# alpha-1,2-Mannosidase (mans-3) in Caenorhabditis elegans

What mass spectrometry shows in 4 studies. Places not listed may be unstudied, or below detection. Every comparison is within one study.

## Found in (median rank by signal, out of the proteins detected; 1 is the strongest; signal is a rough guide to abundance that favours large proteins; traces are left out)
- whole organism  #3100 of 5300 (1 study)
- young adult  #3200 of 5200 (2 studies)

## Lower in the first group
- day 6 vs day 0, wild type [insoluble protein aggregates from Caenorhabditis elegans]: 1.8× (n=3)